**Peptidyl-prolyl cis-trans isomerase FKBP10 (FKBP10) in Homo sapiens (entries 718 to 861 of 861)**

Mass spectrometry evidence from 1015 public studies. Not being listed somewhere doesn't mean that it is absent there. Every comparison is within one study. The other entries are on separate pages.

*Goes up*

- long-term estrogen-deprived (LTED) cells in their own estrogen-free medium vs parental cells in normal medium, in human MCF7 breast cancer cells: 4.5-fold (n=3)
- long-term estrogen deprivation vs parental regular medium, in human MCF7 breast cancer cells: 4-fold (n=3)
- cisplatin-resistant vs cisplatin-sensitive, in human MDA-MB-231 triple-negative breast cancer cells: 1.5-fold (n=3)
- day 21 neural stem cells vs day 0 iPSCs, in 3D neural stem cell spheroids derived from human SBAD2 iPSCs by neural induction vs human SBAD2 induced pluripotent stem cells: 1.9-fold (n=5)
- acinar cell carcinoma vs normal, in formalin-fixed paraffin-embedded pancreas tissue from people: 5.1-fold (n=9)
- pancreatoblastoma vs normal, in formalin-fixed paraffin-embedded pancreas tissue from people: 6.7-fold (n=9)
- pancreatic ductal adenocarcinoma vs normal, in formalin-fixed paraffin-embedded pancreas tissue from people: 6.1-fold (n=9)
- JWJ-01-306 (5 days) vs DMSO, in human pancreatic ductal adenocarcinoma cells: 1.5-fold (n=3)
- sotorasib plus JWJ-01-306 vs sotorasib alone (5 days), in human pancreatic ductal adenocarcinoma cells: 1.6-fold (n=3)
- 5 uM brequinar (24 h) vs DMSO, in human PaTu-8988T pancreatic cancer cells: 1.3-fold (n=3)
- PC3 prostate cancer cells vs benign RWPE-1 cells, both in MEM, in human PC3 prostate cancer cells vs human RWPE-1 benign prostate epithelial cells: 1.6-fold (n=3)
- signet ring carcinoma cells vs non-cancerous epithelial cells, in laser-microdissected cells from formalin-fixed prostate tissue of a patient with signet ring cell carcinoma: 4.2-fold (n=3)
- FT671 vs DMSO, undifferentiated, in human SH-SY5Y neuroblastoma cells: 1.6-fold (n=3)
- keloid scar vs adjacent normal skin, in normal skin tissue adjacent to keloid scars from patients: 6.8-fold (n=6)
- FB23-2 (8 µM, 24 h) vs DMSO, in patient-derived SU-DIPGXIII diffuse midline glioma cells: 2.6-fold (n=3)
- oxaliplatin vs untreated, both with scramble siRNA, in human SW620 colorectal cancer cells: 4.3-fold (n=3)
- fibroid vs myometrium, in uterine fibroid tissue from women undergoing surgery vs uterine myometrium tissue from women undergoing surgery for uterine fibroids: 1.4-fold (n=39)

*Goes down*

- gefitinib (48 h) vs untreated, both with control siRNA, in human A431 epidermoid carcinoma cells: 2.4-fold (n=3)
- wild-type anastellin (30 µM, 24 h) vs untreated, in conditioned basal media from primary human coronary artery smooth muscle cells: 2.4-fold (n=3)
- neurons vs neural progenitor cells, in cortical neurons differentiated from human induced pluripotent stem cells vs neural progenitor cells differentiated from human induced pluripotent stem cells: 6.7-fold (n=6)
- cortical organoids (IDMA medium) vs undifferentiated iPSCs, in 10-week cortical organoids differentiated from human induced pluripotent stem cells vs human induced pluripotent stem cells (UCLiOO017-A-1 line): 6.4-fold (n=3)
- cortical organoids (BrainPhys medium) vs undifferentiated iPSCs, in 10-week cortical organoids differentiated from human induced pluripotent stem cells vs human induced pluripotent stem cells (UCLiOO017-A-1 line): 4.5-fold (n=3)
- Plasmax vs DMEM culture medium, in human CRL-1620 brain cancer cells: 2.1-fold (n=3)
- cysteine vs untreated, in human cultured cells: 1.6-fold (n=3)
- 14 days of differentiation (PBS) vs undifferentiated, in human neural stem cells differentiated in culture for 14 days vs human neural stem cells in culture: 2.2-fold (n=3)
- 60 days of differentiation vs undifferentiated stem cells, in human neocortex-derived neuroepithelial stem cell cultures: 2.1-fold (n=3)
- 90 days of differentiation vs undifferentiated stem cells, in human neocortex-derived neuroepithelial stem cell cultures: 2.6-fold (n=3)
- 120 days of differentiation vs undifferentiated stem cells, in human neocortex-derived neuroepithelial stem cell cultures: 1.9-fold (n=2)
- rosiglitazone vs solvent control, in adipocytes differentiated in culture from stromal vascular fraction cells of human subcutaneous adipose tissue: 2-fold (n=7)
- gefitinib-resistant HCC827/GR vs parental HCC827, in human HCC827 lung adenocarcinoma cells: 1.6-fold (n=3)
- MRPS31 knockout vs wild type, in human HEK293 cells: 1.7-fold (n=4)
- chronic heat stress 39 °C for 1 day vs 37 °C, wild type, in human HEK293T cells: 3.2-fold (n=3)
- chronic heat stress 39 °C for 1 day vs 37 °C, Hsp90α knockout, in human HEK293T cells: 1.7-fold (n=3)
- chronic heat stress 39 °C for 1 day vs 37 °C, Hsp90β knockout, in human HEK293T cells: 1.5-fold (n=3)
- 10-fold excess cysteine vs complete medium (24 h), in human HEK293T cells: 1.6-fold (n=4)
- day 12 of HC3X differentiation vs day 0 undifferentiated, in human induced pluripotent stem cells undergoing hepatogenic differentiation: 2.3-fold (n=4)
- day 20 of HC3X differentiation vs day 0 undifferentiated, in human induced pluripotent stem cells undergoing hepatogenic differentiation: 4.1-fold (n=4)
- HNF4A DNA-binding domain deletion vs wild type, at day 9, in hepatic progenitor cells (day 9 of differentiation) derived from human embryonic stem cells: 1.6-fold (n=4)
- Zika virus infection vs mock, in empty-vector control cells, in human Huh7.5 hepatoma cells transduced with lentivirus: 2-fold (n=4)
- Ngn2-induced neurons (18 days) vs hiPSCs, in human hiPSC-derived Ngn2-induced neurons vs human hiPSCs: 4.5-fold (n=2)
- 9 days of differentiation vs undifferentiated iPSCs, in human iPSC-derived NGN2-induced glial-free excitatory neurons (igNeurons) differentiated from iPSCs: 3.9-fold (n=3)
- day 15 vs day 9 of differentiation, in human iPSC-derived NGN2-induced glial-free excitatory neurons (igNeurons) differentiated from iPSCs: 2-fold (n=3)
- day 40 neurons vs undifferentiated iPSCs, in human iPSC-derived NGN2-induced glial-free excitatory neurons (igNeurons) differentiated from iPSCs: quantified only in iPSC day 0 (n=3)
- day 7 of neuronal induction vs undifferentiated iPSCs, in human iPSC-derived cells carrying doxycycline-inducible NGN2, cultured feeder-free: 3.6-fold (n=3)
- day 14 of neuronal induction vs undifferentiated iPSCs, in human iPSC-derived cells carrying doxycycline-inducible NGN2, cultured feeder-free: 2.7-fold (n=3)
- iPSC 201B7 vs parental dermal fibroblasts, in human induced pluripotent stem cells 201B7 vs human dermal fibroblasts HDF1388 in culture: 4.1-fold (n=3)
- IFNγ plus LPS vs IL-4 (48 h), in macrophages differentiated from human induced pluripotent stem cells: 1.8-fold (n=3)
- 1000 nM PTN vs untreated, in human iPSC-derived microglia-like cells: 1.8-fold (n=4)
- day 7 of neuronal differentiation vs undifferentiated iPSCs, in human KOLF2.1J iPSCs differentiated into neurons in culture: 3.7-fold (n=5)
- day 10 of neuronal differentiation vs undifferentiated iPSCs, in human KOLF2.1J iPSCs differentiated into neurons in culture: 5.8-fold (n=5)
- day 14 of neuronal differentiation vs undifferentiated iPSCs, in human KOLF2.1J iPSCs differentiated into neurons in culture: 7-fold (n=5)
- day 21 of neuronal differentiation vs undifferentiated iPSCs, in human KOLF2.1J iPSCs differentiated into neurons in culture: 6.5-fold (n=5)
- day 28 of neuronal differentiation vs undifferentiated iPSCs, in human KOLF2.1J iPSCs differentiated into neurons in culture: 9.6-fold (n=5)
- day 1 vs day 0 of doxycycline-induced NGN3 differentiation, in human NGN3-inducible iPSC-derived neurons (NGN3m line) differentiated in culture: 1.8-fold (n=3)
- day 3 vs day 0 of doxycycline-induced NGN3 differentiation, in human NGN3-inducible iPSC-derived neurons (NGN3m line) differentiated in culture: 1.7-fold (n=3)
- day 7 of differentiation vs day 0 iPSCs, in human Ff-I01 iPSCs differentiated into hepatocyte-like cells in 2D culture: 1.3-fold (n=3)
- erdafitinib-resistant vs parental, in human JMSU1 bladder cancer cells: 1.6-fold (n=3)
- differentiation day 2 (48 h) vs proliferating myoblasts (day -1), in immortalized human KM155C25 skeletal muscle satellite cells: 1.4-fold (n=3)
- differentiation day 3 (72 h) vs proliferating myoblasts (day -1), in immortalized human KM155C25 skeletal muscle satellite cells: 1.4-fold (n=3)
- differentiation day 4 (96 h) vs proliferating myoblasts (day -1), in immortalized human KM155C25 skeletal muscle satellite cells: 1.3-fold (n=3)
- CL1-5 cell line vs CL1-0 cell line, in membrane proteins from human lung adenocarcinoma cell lines: quantified only in CL1-0 (n=3)
- STARD7 shRNA knockdown vs control shRNA, in human MCF7 breast cancer cells: 1.8-fold (n=3)
- MDA-MB-231 triple-negative breast cancer cells vs non-tumorigenic MCF-10A cells, in human MDA-MB-231 breast cancer cells vs human MCF-10A breast epithelial cells: 14-fold (n=9)
- CPYPP (10 µM, 24 h) vs untreated, in human MDA-MB-435 cells: 2.5-fold (n=2)
- 3D neurosphere culture vs 2D monolayer culture, in iPSC-derived neural stem cells from human donors: 1.7-fold (n=5)
- radioresistant OE33R vs parental radiosensitive OE33P, in human OE33 oesophageal adenocarcinoma cells: 2.1-fold (n=4)
- day 3 vs day 0 of neuronal induction, 3D culture, in human ReNcell neural stem cells differentiated into neurons: 1.3-fold (n=2)
- enlarged cells vs contact-inhibited cells, both in palbociclib for 6 days, in human RPE1 cells arrested in G1 with palbociclib: 1.6-fold (n=3)
- FLCN knockout vs FLCN wild-type, in human RPTEC/TERT1 renal proximal tubular epithelial cells: 3.3-fold (n=3)
- 10-fold excess cysteine vs complete medium (24 h), in human SKBR3 cells: 1.6-fold (n=3)
- leiomyosarcoma vs undifferentiated pleomorphic sarcoma, in formalin-fixed paraffin-embedded soft tissue sarcoma tumours from patients: 2-fold (n=10)
- periprosthetic joint infection vs non-infectious arthroplasty failure, in sonicate fluid from arthroplasty components removed at revision surgery from people: 3-fold (n=24)
- acidic pH 6.4 vs pH 7.4, both in hypoxia, in human SW1222 colorectal cancer cells: 1.9-fold (n=3)
- day 60 vs day 40, in intact dorsal forebrain-enriched telencephalic organoids grown from human H9 embryonic stem cells: 1.5-fold (n=3)
- BAP1 overexpression vs control, in trophoblast organoids derived from human trophoblast stem cells: 1.6-fold (n=3)
- CPSF6 knockdown vs non-silencing control, both at 37 °C, in human U-2 OS osteosarcoma cells: 1.8-fold (n=4)
- CPSF6 knockdown vs non-silencing control, both at 39 °C, in human U-2 OS osteosarcoma cells: 1.7-fold (n=4)
- etoposide-resistant WERI-ETOR vs parental WERI-RB1, in human WERI-RB1 retinoblastoma cells: 5-fold (n=5)

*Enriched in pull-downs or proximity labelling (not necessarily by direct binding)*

- calnexin-HA pull-down vs untagged-cell pull-down, mock-infected, in anti-HA pull-downs of ER-enriched post-mitochondrial fractions from human A549 cells: 23-fold (n=6)
- TMEM192-HA Lyso-IP of wild type cells vs cells without HA tag, in anti-HA Lyso-IP from human ARPE19 cells: 2.7-fold (n=4)
- RP11-433J24.5 microprotein pull-down vs FLAG control, in anti-FLAG pull-downs from human cells expressing FLAG-tagged constructs: quantified only in RP11-433J24.5 bait (n=3)
- RHBDL4 Dap trap vs catalytically dead Ala RHBDL4, in RHBDL4 substrate-trap pull-downs from human cells: quantified only in Dap trap (n=3)
- TXNDC15-GFP pull-down vs control IP, in GFP pull-downs from human cultured epithelial cells: 6.2-fold (n=2)
- GFP-NRBP1 pull-down vs wild-type cells (no GFP), untreated, in anti-GFP pull-downs from human HEK293 cells: 2.4-fold (n=5, technical repeats)
- anti-SSBP1 antibody vs control IgG, in antibody-guided proximity-labeling pull-downs from human HEK293T cells: 8.2-fold (n=3)
- anti-TOMM20 antibody vs control IgG, in antibody-guided proximity-labeling pull-downs from human HEK293T cells: 22-fold (n=3)
- GPER1-APEX2 proximity labelling vs APEX2-NES control, in streptavidin pull-downs of biotinylated proteins from human HEK293T cells transiently expressing APEX2 fusion proteins: 87-fold (n=3)
- GPER1-APEX2 with estradiol vs APEX2-NES control, in streptavidin pull-downs of biotinylated proteins from human HEK293T cells transiently expressing APEX2 fusion proteins: 87-fold (n=3)
- EMC1-myc (Bpa variants) pull-down vs empty vector control, in anti-myc pull-downs from human HEK293T cells: 3.3-fold (n=4)
- ER-tag anti-HA IP vs control-tag IP, in human HEK293T cells expressing EMC3-mScarlet epitope-tag constructs: 53-fold (n=3)
- PRICKLE2 miniTurboID vs miniTurboID alone, in streptavidin pull-downs of biotinylated proteins from human HEK293 T-REx cells expressing miniTurboID-V5: 3.2-fold (n=5)
- PRICKLE3 miniTurboID vs miniTurboID alone, in streptavidin pull-downs of biotinylated proteins from human HEK293 T-REx cells expressing miniTurboID-V5: 3.1-fold (n=5)
- Ac4GalNAz-labelled pull-down vs vehicle (DMSO) pull-down, in streptavidin pull-downs of newly synthesized extracellular matrix proteins from human NCI-H358 lung carcinoma cells grown in decellularized rat lung scaffolds: quantified only in scaffold Ac4GalNAz (n=3)
- Ac4GalNAz-labelled pull-down vs vehicle (DMSO) pull-down, in streptavidin pull-downs of newly synthesized extracellular matrix proteins from human NCI-H358 lung carcinoma cell tumoroids: quantified only in tumoroid Ac4GalNAz (n=4)

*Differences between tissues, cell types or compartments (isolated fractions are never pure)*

- embryonal carcinoma cells vs foreskin fibroblasts, in Homo sapiens: 3-fold lower (n=3)
- heparin cation exchange peak vs protein extract, in guanidine-HCl extracts of thoracic aortic aneurysm tissue from patients: 16-fold lower (n=4)
- density fraction 7 (mitochondria-enriched EVs) vs fraction 4 (endo-lysosomal-enriched EVs), in extracellular vesicles isolated by density gradient from postmortem brain tissue of individuals with Alzheimer's disease: 1.7-fold higher (n=8)
- CAF secretome vs colorectal cancer cell secretome, in Homo sapiens culture medium: 3.8-fold higher (n=9)
- isolated cerebral vessels vs bulk cortical tissue, in cortical brain tissue of healthy adult humans: 3.1-fold higher (n=4)
- cultured fibroblasts vs cultured keratinocytes, in Homo sapiens: 44-fold higher (n=5)
- supermeres vs extracellular vesicle pellet, 2D culture, in conditioned medium of human DiFi colorectal cancer cells: quantified only in Supermere 2D (n=3)
- embryonic stem cells vs foreskin fibroblasts, in Homo sapiens: 6.3-fold lower (n=3)
- fibroblasts vs embryonic stem cells, in Homo sapiens: 4.6-fold higher (n=3)
- fibroblastic focus vs adjacent alveoli, in Homo sapiens: 5.1-fold higher (n=6)
- fibroblasts vs iPSCs, in Homo sapiens: 3.7-fold higher (n=3)
- foreskin fibroblasts vs H9 embryonic stem cells, in Homo sapiens: 2.4-fold higher (n=3)
- foreskin fibroblasts vs HS980 embryonic stem cells, in Homo sapiens: 2.4-fold higher (n=3)
- nuclear vs cytoplasmic fraction, mock-infected, in Homo sapiens foreskin fibroblasts: 9.2-fold lower (n=3)
- plasma membrane vs crude membrane in HBMEC/ciB cells, in Homo sapiens HBMEC/ciB cells: 1.6-fold lower (n=3)
- HBMEC/ciB vs hCMEC/D3 plasma membrane, in Homo sapiens plasma membrane: 1.8-fold higher (n=3)
- plasma membrane vs crude membrane in hCMEC/D3 cells, in Homo sapiens hCMEC/D3 cells: 1.7-fold lower (n=3)
- immortalized HCMEC/D3 cells vs primary HBMVEC, in Homo sapiens: 1.7-fold lower (n=3)
- HCT116 vs HCT15 cells, both with BSA vehicle, in Homo sapiens: 3.9-fold higher (n=6)
- nuclear fraction vs cytoplasmic fraction, in Homo sapiens HEK293F cells: 9.8-fold lower (n=4)
- microsomes vs cell lysate, in human HEK293T cells expressing cleavable epitope-tagged REEP5: 2.4-fold higher (n=3)
- microsomes vs cell lysate, in human HEK293T cells expressing cleavable epitope-tagged SEC61b: 1.8-fold higher (n=3)
- hepatic stellate cells vs hepatocytes, in Homo sapiens: quantified only in Stellate cells (n=3)
- HepG2 cells vs PH5CH hepatocytes, in Homo sapiens: 1.6-fold higher (n=3)
- HLE cells vs PH5CH hepatocytes, in Homo sapiens: 1.9-fold higher (n=3)
- HT-29 cells vs iPSCs, in Homo sapiens: 3-fold lower (n=3)
- Huh-7 Lunet hepatoma cells vs HEK293 cells, in Homo sapiens: 2.5-fold lower (n=4)
- hiPS cells vs HEK293 cells, both carrying inducible KRAB-dCas9, in Homo sapiens: 2.2-fold higher (n=3)
- KURAMOCHI vs OVSAHO cells, in Homo sapiens: 38-fold higher (n=6)
- KURAMOCHI vs NIHOVCAR3 cells, in Homo sapiens: 17-fold higher (n=6)
- KURAMOCHI vs CAOV3 cells, in Homo sapiens: 12-fold higher (n=6)
- MCF-7 vs HEK293 cells, in Homo sapiens: 14-fold lower (n=3)
- nucleus vs whole cell input, in human neural stem cells: 3.3-fold lower (n=4)
- nucleus vs cytosol, in human neural stem cells: 3.4-fold lower (n=4)
- hSYN1::dTomato+ neurons vs SOX2::EGFP+ progenitors at day 40, in Homo sapiens: 2.6-fold lower (n=3)
- hSYN1::dTomato+ neurons vs SOX2::EGFP+ progenitors at day 60, in Homo sapiens: 2.5-fold lower (n=3)
- hSYN1::dTomato+ neurons vs SOX2::EGFP+ progenitors at day 90, in Homo sapiens: 2-fold lower (n=3)
- hSYN1::dTomato+ neurons vs SOX2::EGFP+ progenitors at day 120, in Homo sapiens: 1.7-fold lower (n=3)
- stroma vs tumor epithelium, in Homo sapiens: 3.7-fold higher (n=15)
- PC3 vs 22RV1 cells, both vehicle controls in full medium, in Homo sapiens: 2.5-fold lower (n=2)
- RKO cells vs iPSCs, in Homo sapiens: 1.9-fold lower (n=3)
- SCC-25 cells vs HSC-6 cells, in Homo sapiens: 2-fold higher (n=3)
- skull vs vertebra, in Homo sapiens: 2.6-fold higher (n=15)
- subacromial bursa vs supraspinatus tendon, in Homo sapiens: 1.6-fold lower (n=7)
- fibroblast-like synoviocytes vs mesenchymal stromal cells, in Homo sapiens: 2-fold lower (n=5)
- extruded nanovesicles vs whole cell lysate, in Homo sapiens trophectoderm stem cells: 2.8-fold lower (n=5)
- extracellular vesicles vs whole cell lysate, in Homo sapiens trophectoderm stem cells: 2.3-fold lower (n=6)

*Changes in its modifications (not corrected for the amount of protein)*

- S35 phosphorylation (Q96AY3): DYRK1B-SFB overexpression (doxycycline, 36 h) vs DYRK1B control line, in human RPE1 epithelial cells: 1.4-fold lower (n=2)
- Y69 and/or T72 phosphorylation (Q96AY3): DYRK1B-SFB overexpression (doxycycline, 36 h) vs DYRK1B control line, in human RPE1 epithelial cells: 1.3-fold lower (n=2)